Title: Adenine phosphoribosyltransferase 1 (APT1), Saccharomyces cerevisiae

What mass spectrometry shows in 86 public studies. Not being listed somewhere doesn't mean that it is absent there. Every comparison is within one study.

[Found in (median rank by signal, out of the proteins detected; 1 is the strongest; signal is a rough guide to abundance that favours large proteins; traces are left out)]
- cultured cells: no. 590 of 3000 (82 studies, middle half 460 to 820)
- colonies: no. 710 of 2500 (1 study)
- meiotic cells: no. 850 of 2600 (1 study)

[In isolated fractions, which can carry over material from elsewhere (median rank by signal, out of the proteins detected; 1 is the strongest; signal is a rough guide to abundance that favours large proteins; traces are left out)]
- cultured cells, cytosol: no. 220 of 2600 (1 study)
- cultured cells, nucleus: no. 290 of 3300 (1 study)
- cultured cells, soluble fraction: no. 310 of 2700 (2 studies, 210 to 420)
- cultured cells, insoluble fraction: no. 580 of 2800 (1 study)
- cultured cells, 24,000 g pellet: no. 670 of 3400 (1 study)
- cultured cells, 12,000 g pellet: no. 710 of 3600 (1 study)
- cultured cells, 3,000 g pellet: no. 870 of 3900 (1 study)
- cultured cells, 1,000 g pellet: no. 960 of 3900 (1 study)
- cultured cells, 6,000 g pellet: no. 980 of 4000 (1 study)
- cultured cells, chromatin: no. 1100 of 4000 (1 study)

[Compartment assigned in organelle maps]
- cytosol: yeast cells

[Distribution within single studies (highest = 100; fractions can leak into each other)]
- fractions of cultured cells: whole 100, crude membranes 11, carbonate-washed membranes 5, ER membranes, Rtn1 immunoisolation 2
- fractions of cultured cells: cytosol 100, 3,000 g pellet 22, 12,000 g pellet 17, 6,000 g pellet 16, down to 78,000 g pellet 5

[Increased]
- soluble fraction of Saccharomyces cerevisiae cultures | 46 °C for 30 min vs 25 °C | 2.1× (n=3)
- BY4741 yeast cells | NatA knockout vs wild type, both grown on glycerol | 2.3× (n=3)
- Saccharomyces cerevisiae cells | 2 h recovery vs YPE growth, wild type | 1.5× (n=3)
- clarified lysate of Saccharomyces cerevisiae BY4742 cells from log-phase culture | desiccated and rehydrated soluble fraction vs total lysate | 2.8× (n=3)

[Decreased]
- wild-type Saccharomyces cerevisiae cells grown in SCD medium | tunicamycin (4 h) vs untreated | 2.1× (n=4)
- wild-type Saccharomyces cerevisiae cells grown in SCD medium | tunicamycin (4 h) vs untreated, in rpn4 deletion cells | 1.5× (n=4)
- Saccharomyces cerevisiae BY4741 cells grown in YPD | 41°C for 4 h vs 25°C, in wild-type | 2.1× (n=3)
- whole-cell homogenate of Saccharomyces cerevisiae (strain SSY122) cells grown in SCD medium | 2 ug/ml tunicamycin (3 h) vs untreated | 1.6× (n=3)
- Saccharomyces cerevisiae cells | ethanol vs glucose as carbon source, wild type | 2.7× (n=4)